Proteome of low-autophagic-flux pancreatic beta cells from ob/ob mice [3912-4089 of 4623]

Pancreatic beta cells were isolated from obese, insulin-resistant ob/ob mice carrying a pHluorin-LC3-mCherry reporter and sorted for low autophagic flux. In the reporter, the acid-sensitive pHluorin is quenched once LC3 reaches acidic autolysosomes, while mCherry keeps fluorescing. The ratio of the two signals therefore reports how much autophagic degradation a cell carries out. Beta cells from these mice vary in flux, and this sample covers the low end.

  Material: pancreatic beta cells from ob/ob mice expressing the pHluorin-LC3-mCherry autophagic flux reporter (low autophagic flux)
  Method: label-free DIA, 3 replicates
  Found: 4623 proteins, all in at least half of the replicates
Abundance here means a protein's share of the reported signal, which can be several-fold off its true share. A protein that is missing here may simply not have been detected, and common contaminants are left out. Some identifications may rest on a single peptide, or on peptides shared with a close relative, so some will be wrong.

  MPP7 (MAGUK p55 subfamily member 7) [Q5T2T1]  9.2 ppm
  F11r (Junctional adhesion molecule A) [O88792]  9.2 ppm
  Magi1 (Membrane-associated guanylate kinase, WW and PDZ domain-containing protein 1) [Q6RHR9]  9.2 ppm, detected in 2 of 3
  Dpp8 (Dipeptidyl peptidase 8) [Q80YA7]  9.2 ppm
  PBRM1 (Protein polybromo-1) [Q86U86]  9.2 ppm
  Pi4k2b (Phosphatidylinositol 4-kinase type 2-beta) [Q8CBQ5]  9.2 ppm
  Dnttip2 (Deoxynucleotidyltransferase terminal-interacting protein 2) [Q8R2M2]  9.2 ppm
  Ranbp9 (Ran-binding protein 9) [P69566]  9.2 ppm
  Rrm2b (Ribonucleoside-diphosphate reductase subunit M2 B) [Q6PEE3]  9.2 ppm
  ARRB2 (Beta-arrestin-2) [P32121]  9.1 ppm, detected in 2 of 3
  Tnfaip8 (Tumor necrosis factor alpha-induced protein 8) [Q921Z5]  9.1 ppm
  FBXO45 (F-box/SPRY domain-containing protein 1) [P0C2W1]  9.1 ppm
  Tln2 (Talin-2) [Q71LX4]  9.1 ppm
  Tspan13 (Tetraspanin-13) [Q9D8C2]  9.1 ppm
  Mast4 (Microtubule-associated serine/threonine-protein kinase 4) [Q811L6]  9.1 ppm
  Sema3c (Semaphorin-3C) [Q62181]  9.1 ppm, detected in 2 of 3
  Prpf18 (Pre-mRNA-splicing factor 18) [Q8BM39]  9.1 ppm, detected in 2 of 3
  Cadps2 (Calcium-dependent secretion activator 2) [Q8BYR5]  9.1 ppm
  Tmem222 (Transmembrane protein 222) [Q8BVA2]  9 ppm, detected in 2 of 3
  Mcm3 (DNA replication licensing factor MCM3) [P25206]  9 ppm
  Mrm1 (rRNA methyltransferase 1, mitochondrial) [Q99J25]  9 ppm
  Ferry3 (FERRY endosomal RAB5 effector complex subunit 3) [Q91YN0]  9 ppm, detected in 2 of 3
  Cmtm4 (CKLF-like MARVEL transmembrane domain-containing protein 4) [Q8CJ61]  9 ppm
  Scamp2 (Secretory carrier-associated membrane protein 2) [Q9ERN0]  9 ppm
  Cdcp2 (CUB domain-containing protein 2) [Q8BQH6]  9 ppm
  Traf6 (TNF receptor-associated factor 6) [P70196]  9 ppm, detected in 2 of 3
  Stx4 (Syntaxin-4) [P70452]  9 ppm
  Stk24 (Serine/threonine-protein kinase 24) [Q99KH8]  9 ppm
  HAT1 (Histone acetyltransferase type B catalytic subunit) [O14929]  9 ppm
  Lsm4 (U6 snRNA-associated Sm-like protein LSm4) [Q9QXA5]  9 ppm
  Ttc9 (Tetratricopeptide repeat protein 9A) [Q3V038]  8.9 ppm, detected in 2 of 3
  Gnai3 (Guanine nucleotide-binding protein G(i) subunit alpha-3) [Q9DC51]  8.9 ppm
  Nop2 (28S rRNA (cytosine-C(5))-methyltransferase) [Q922K7]  8.9 ppm
  Rpia (Ribose-5-phosphate isomerase) [P47968]  8.9 ppm
  Med14 (Mediator of RNA polymerase II transcription subunit 14) [A2ABV5]  8.9 ppm
  Arap1 (Arf-GAP with Rho-GAP domain, ANK repeat and PH domain-containing protein 1) [Q4LDD4]  8.9 ppm
  Idi1 (Isopentenyl-diphosphate Delta-isomerase 1) [P58044]  8.9 ppm, detected in 2 of 3
  MPHOSPH10 (U3 small nucleolar ribonucleoprotein protein MPP10) [O00566]  8.8 ppm
  TLE1 (Transducin-like enhancer protein 1) [Q04724]  8.8 ppm, detected in 2 of 3
  Brix1 (Ribosome biogenesis protein BRX1 homolog) [Q9DCA5]  8.8 ppm
  Stambp (STAM-binding protein) [Q9CQ26]  8.8 ppm
  Mdm1 (Nuclear protein MDM1) [Q9D067]  8.8 ppm
  Sephs2 (Selenide, water dikinase 2) [P97364]  8.8 ppm
  Commd10 (COMM domain-containing protein 10) [Q8JZY2]  8.8 ppm
  Tsc1 (Hamartin) [Q9EP53]  8.7 ppm
  Vps37a (Vacuolar protein sorting-associated protein 37A) [Q8CHS8]  8.7 ppm
  P2ry1 (P2Y purinoceptor 1) [P49650]  8.7 ppm
  PPP3R1 (Calcineurin subunit B type 1) [P63098]  8.7 ppm
  Pex6 (Peroxisomal ATPase PEX6) [Q99LC9]  8.7 ppm
  Trappc13 (Trafficking protein particle complex subunit 13) [Q3TIR1]  8.7 ppm
  Map4k3 (Mitogen-activated protein kinase kinase kinase kinase 3) [Q99JP0]  8.7 ppm
  Rft1 (Man(5)GlcNAc(2)-PP-dolichol translocation protein RFT1) [Q8C3B8]  8.7 ppm
  Fam162a (Protein FAM162A) [Q9D6U8]  8.7 ppm
  Map3k11 (Mitogen-activated protein kinase kinase kinase 11) [Q80XI6]  8.6 ppm
  Borcs6 (BLOC-1-related complex subunit 6) [Q9D6W8]  8.6 ppm
  Cybc1 (Cytochrome b-245 chaperone 1) [Q3TYS2]  8.6 ppm
  BRD4 (Bromodomain-containing protein 4) [O60885]  8.6 ppm
  Trip4 (Activating signal cointegrator 1) [Q9QXN3]  8.6 ppm
  Npm3 (Nucleoplasmin-3) [Q9CPP0]  8.6 ppm
  Pdzd8 (PDZ domain-containing protein 8) [B9EJ80]  8.5 ppm
  Ppfibp1 (Liprin-beta-1) [Q8C8U0]  8.5 ppm
  Gga2 (ADP-ribosylation factor-binding protein GGA2) [Q6P5E6]  8.5 ppm
  Micu2 (Calcium uptake protein 2, mitochondrial) [Q8CD10]  8.5 ppm
  Paox (Peroxisomal N(1)-acetyl-spermine/spermidine oxidase) [Q8C0L6]  8.5 ppm
  Bfar (Bifunctional apoptosis regulator) [Q8R079]  8.5 ppm
  Arl2bp (ADP-ribosylation factor-like protein 2-binding protein) [Q9D385]  8.5 ppm
  Nav1 (Neuron navigator 1) [Q8CH77]  8.5 ppm
  Bicd1 (Protein bicaudal D homolog 1) [Q8BR07]  8.5 ppm
  Aftph (Aftiphilin) [Q80WT5]  8.4 ppm
  Adck1 (AarF domain-containing protein kinase 1) [Q9D0L4]  8.4 ppm, detected in 2 of 3
  Casd1 (N-acetylneuraminate (7)9-O-acetyltransferase) [Q7TN73]  8.4 ppm
  Akap8 (A-kinase anchor protein 8) [Q9DBR0]  8.4 ppm
  Lig3 (DNA ligase 3) [P97386]  8.4 ppm
  Pwp1 (Periodic tryptophan protein 1 homolog) [Q99LL5]  8.4 ppm
  Dcaf13 (DDB1- and CUL4-associated factor 13) [Q6PAC3]  8.4 ppm
  Basp1 (Brain acid soluble protein 1) [Q91XV3]  8.4 ppm
  MASP2 (Mannan-binding lectin serine protease 2) [O00187]  8.3 ppm
  Mrpl58 (Large ribosomal subunit protein mL62) [Q8R035]  8.3 ppm
  MPP2 (MAGUK p55 subfamily member 2) [Q14168]  8.3 ppm
  Mocs3 (Adenylyltransferase and sulfurtransferase MOCS3) [A2BDX3]  8.3 ppm
  Armt1 (Damage-control phosphatase ARMT1) [A6H630]  8.3 ppm
  Alg10b (Dol-P-Glc:Glc(2)Man(9)GlcNAc(2)-PP-Dol alpha-1,2-glucosyltransferase) [Q3UGP8]  8.3 ppm
  Nmnat3 (Nicotinamide/nicotinic acid mononucleotide adenylyltransferase 3) [Q99JR6]  8.3 ppm
  Tmem63b (Mechanosensitive cation channel TMEM63B) [Q3TWI9]  8.3 ppm
  Map7d1 (MAP7 domain-containing protein 1) [A2AJI0]  8.3 ppm
  Evl (Ena/VASP-like protein) [P70429]  8.3 ppm
  Mrpl38 (Large ribosomal subunit protein mL38) [Q8K2M0]  8.3 ppm
  Dhrs13 (Dehydrogenase/reductase SDR family member 13) [Q5SS80]  8.3 ppm
  Acox3 (Peroxisomal acyl-coenzyme A oxidase 3) [Q9EPL9]  8.2 ppm
  Gse1 (Genetic suppressor element 1) [Q3U3C9]  8.2 ppm
  Pars2 (Probable proline--tRNA ligase, mitochondrial) [Q8CFI5]  8.2 ppm
  Tmem102 (Transmembrane protein 102) [Q3UPR7]  8.2 ppm
  Slc30a9 (Proton-coupled zinc antiporter SLC30A9, mitochondrial) [Q5IRJ6]  8.2 ppm
  Dcaf11 (DDB1- and CUL4-associated factor 11) [Q91VU6]  8.2 ppm
  Ttc21b (Tetratricopeptide repeat protein 21B) [Q0HA38]  8.2 ppm, detected in 2 of 3
  INTS8 (Integrator complex subunit 8) [Q75QN2]  8.2 ppm
  Cldnd1 (Claudin domain-containing protein 1) [Q9CQX5]  8.2 ppm
  Q9CPS8 (Small membrane A-kinase anchor protein)  8.1 ppm
  Chm (Rab proteins geranylgeranyltransferase component A 1) [Q9QXG2]  8.1 ppm
  Oxa1l (Mitochondrial inner membrane protein OXA1L) [Q8BGA9]  8.1 ppm
  Ttc19 (Tetratricopeptide repeat protein 19, mitochondrial) [Q8CC21]  8.1 ppm
  Surf6 (Surfeit locus protein 6) [P70279]  8.1 ppm
  Gatb (Glutamyl-tRNA(Gln) amidotransferase subunit B, mitochondrial) [Q99JT1]  8.1 ppm
  Snrpb2 (U2 small nuclear ribonucleoprotein B'') [Q9CQI7]  8.1 ppm
  Abca7 (ATP-binding cassette sub-family A member 7) [Q91V24]  8.1 ppm
  C9orf72 (Guanine nucleotide exchange factor C9orf72 homolog) [Q6DFW0]  8.1 ppm
  Ifi35 (Interferon-induced 35 kDa protein homolog) [Q9D8C4]  8 ppm, detected in 2 of 3
  Ccdc9 (Coiled-coil domain-containing protein 9) [Q8VC31]  8 ppm
  Urgcp (Up-regulator of cell proliferation) [Q5NCI0]  8 ppm
  AKT2 (RAC-beta serine/threonine-protein kinase) [P31751]  8 ppm
  Ccdc90b (Coiled-coil domain-containing protein 90B, mitochondrial) [Q8C3X2]  8 ppm
  Pold3 (DNA polymerase delta subunit 3) [Q9EQ28]  8 ppm
  Usp38 (Ubiquitin carboxyl-terminal hydrolase 38) [Q8BW70]  7.9 ppm, detected in 2 of 3
  Rab25 (Ras-related protein Rab-25) [Q9WTL2]  7.9 ppm, detected in 2 of 3
  Mettl13 (eEF1A lysine and N-terminal methyltransferase) [Q91YR5]  7.9 ppm
  Prpf39 (Pre-mRNA-processing factor 39) [Q8K2Z2]  7.9 ppm
  Syne2 (Nesprin-2) [Q6ZWQ0]  7.9 ppm
  C2cd4c (C2 calcium-dependent domain-containing protein 4C) [Q5HZI2]  7.8 ppm
  Pold2 (DNA polymerase delta subunit 2) [O35654]  7.8 ppm
  Rab8b (Ras-related protein Rab-8B) [P61028]  7.8 ppm
  Eif2d (Eukaryotic translation initiation factor 2D) [Q61211]  7.8 ppm
  Phf5a (PHD finger-like domain-containing protein 5A) [P83870]  7.8 ppm
  Glce (D-glucuronyl C5-epimerase) [Q9EPS3]  7.7 ppm
  UGT2B17/UGT2B4/UGT2B7/… (UDP-glucuronosyltransferase 2B17) [O75795]  7.7 ppm
  Dync1i1 (Cytoplasmic dynein 1 intermediate chain 1) [O88485]  7.7 ppm
  Dpagt1 (UDP-N-acetylglucosamine--dolichyl-phosphate N-acetylglucosaminephosphotransferase) [P42867]  7.7 ppm
  Dnajc21 (DnaJ homolog subfamily C member 21) [E9Q8D0]  7.7 ppm, detected in 2 of 3
  Arb2a (Cotranscriptional regulator ARB2A) [Q3TNH5]  7.7 ppm, detected in 2 of 3
  Triap1 (TP53-regulated inhibitor of apoptosis 1) [Q9D8Z2]  7.7 ppm
  NFKB1 (Nuclear factor NF-kappa-B p105 subunit) [P19838]  7.7 ppm
  Nabp1/Nabp2 (SOSS complex subunit B2) [Q8BGW5]  7.7 ppm, detected in 2 of 3
  Bsn (Protein bassoon) [O88737]  7.7 ppm
  Ppp1r9b (Neurabin-2) [Q6R891]  7.6 ppm
  Zcchc17 (Zinc finger CCHC domain-containing protein 17) [Q9ESX4]  7.6 ppm
  Dennd2d (DENN domain-containing protein 2D) [Q91VV4]  7.6 ppm, detected in 2 of 3
  CYHR1 (Cysteine and histidine-rich protein 1) [Q6ZMK1]  7.6 ppm
  BTF3 (Transcription factor BTF3) [P20290]  7.6 ppm, detected in 2 of 3
  Cnot11 (CCR4-NOT transcription complex subunit 11) [Q9CWN7]  7.6 ppm
  Tgoln1 (Trans-Golgi network integral membrane protein 1) [Q62313]  7.6 ppm
  Cr1l (Complement component receptor 1-like protein) [Q64735]  7.6 ppm
  Abhd13 (Protein ABHD13) [Q80UX8]  7.6 ppm, detected in 2 of 3
  Mtss2 (Protein MTSS 2) [Q6P9S0]  7.6 ppm
  FERMT3 (Fermitin family homolog 3) [Q86UX7]  7.5 ppm, detected in 2 of 3
  Zc3h11a (Zinc finger CCCH domain-containing protein 11A) [Q6NZF1]  7.5 ppm
  Ift20 (Intraflagellar transport protein 20 homolog) [Q61025]  7.5 ppm
  Nlrx1 (NLR family member X1) [Q3TL44]  7.5 ppm
  Gprin3 (G protein-regulated inducer of neurite outgrowth 3) [Q8BWS5]  7.5 ppm
  Ap3m2 (AP-3 complex subunit mu-2) [Q8R2R9]  7.5 ppm
  Pgs1 (CDP-diacylglycerol--glycerol-3-phosphate 3-phosphatidyltransferase, mitochondrial) [Q8BHF7]  7.5 ppm
  Aoc3 (Amine oxidase [copper-containing] 3) [O70423]  7.4 ppm
  Ankrd40 (Ankyrin repeat domain-containing protein 40) [Q5SUE8]  7.4 ppm
  Mettl3 (N(6)-adenosine-methyltransferase catalytic subunit METTL3) [Q8C3P7]  7.4 ppm
  Acp6 (Lysophosphatidic acid phosphatase type 6) [Q8BP40]  7.4 ppm, detected in 2 of 3
  Commd4 (COMM domain-containing protein 4) [Q9CQ02]  7.4 ppm
  Suco (SUN domain-containing ossification factor) [Q8C341]  7.4 ppm
  Ubap2 (Ubiquitin-associated protein 2) [Q91VX2]  7.4 ppm
  Arid2 (AT-rich interactive domain-containing protein 2) [E9Q7E2]  7.4 ppm
  COQ5 (2-methoxy-6-polyprenyl-1,4-benzoquinol methylase, mitochondrial) [Q5HYK3]  7.4 ppm
  Lrrc1 (Leucine-rich repeat-containing protein 1) [Q80VQ1]  7.4 ppm, detected in 2 of 3
  Dffa (DNA fragmentation factor subunit alpha) [O54786]  7.4 ppm, detected in 2 of 3
  Tsfm (Elongation factor Ts, mitochondrial) [Q9CZR8]  7.4 ppm
  Mad1l1 (Mitotic spindle assembly checkpoint protein MAD1) [Q9WTX8]  7.3 ppm
  Atm (Serine-protein kinase ATM) [Q62388]  7.3 ppm
  Gpr107 (Protein GPR107) [Q8BUV8]  7.3 ppm
  Coil (Coilin) [Q5SU73]  7.3 ppm
  Pdp1 ([Pyruvate dehydrogenase [acetyl-transferring]]-phosphatase 1, mitochondrial) [Q3UV70]  7.3 ppm
  Gfod2 (Glucose-fructose oxidoreductase domain-containing protein 2) [Q9CYH5]  7.3 ppm, detected in 2 of 3
  Mdc1 (Mediator of DNA damage checkpoint protein 1) [Q5PSV9]  7.3 ppm
  Tmlhe (Trimethyllysine dioxygenase, mitochondrial) [Q91ZE0]  7.3 ppm
  Mrpl19 (Large ribosomal subunit protein bL19m) [Q9D338]  7.2 ppm
  Smpd4 (Sphingomyelin phosphodiesterase 4) [Q6ZPR5]  7.2 ppm
  Anks4b (Ankyrin repeat and SAM domain-containing protein 4B) [Q8K3X6]  7.2 ppm, detected in 2 of 3
  Gpn1 (GPN-loop GTPase 1) [Q8VCE2]  7.2 ppm, detected in 2 of 3
  Dlgap4 (Disks large-associated protein 4) [B1AZP2]  7.2 ppm
  ZNF593 (Zinc finger protein 593) [O00488]  7.2 ppm
  Hook3 (Protein Hook homolog 3) [Q8BUK6]  7.2 ppm
  Nucks1 (Nuclear ubiquitous casein and cyclin-dependent kinase substrate 1) [Q80XU3]  7.2 ppm
  GALNT11 (Polypeptide N-acetylgalactosaminyltransferase 11) [Q8NCW6]  7.2 ppm